== Saccharomyces cerevisiae Phosphatidylserine decarboxylase proenzyme 2 (PSD2) ==

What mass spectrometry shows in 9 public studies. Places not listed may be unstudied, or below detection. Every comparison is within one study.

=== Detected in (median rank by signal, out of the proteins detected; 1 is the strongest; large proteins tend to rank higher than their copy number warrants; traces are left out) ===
• cultured cells; #2400 of 4400 (5 studies, 2200 to 3300)

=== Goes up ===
• whole-cell homogenate of Saccharomyces cerevisiae (strain SSY122) cells grown in SCD medium; 2 ug/ml tunicamycin (3 h) vs untreated: quantified only in tunicamycin (n=3)

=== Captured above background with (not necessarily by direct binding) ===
• anti-HA pull-downs from Saccharomyces cerevisiae cell lysates; HA-PUB1 WT pull-down vs background control pull-down: 11-fold (n=5)
• anti-FLAG pull-downs from Saccharomyces cerevisiae cells; FLAG-tagged Jlp2 pull-down vs HA-tagged Jlp2 control: 8-fold (n=4)

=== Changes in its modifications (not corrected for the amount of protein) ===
• S1108 phosphorylation (P53037): Saccharomyces cerevisiae wild-type cells grown in synthetic dextrose complete medium; nitrogen starvation vs exponential growth, wild type: 1.5-fold lower (n=6)
• S123 phosphorylation (P53037): Saccharomyces cerevisiae wild-type cells grown in synthetic dextrose complete medium; nitrogen starvation vs exponential growth, wild type: 1.9-fold lower (n=6)
• T104 phosphorylation (P53037): Saccharomyces cerevisiae wild-type cells grown in synthetic dextrose complete medium; nitrogen starvation vs exponential growth, wild type: 2.4-fold lower (n=6)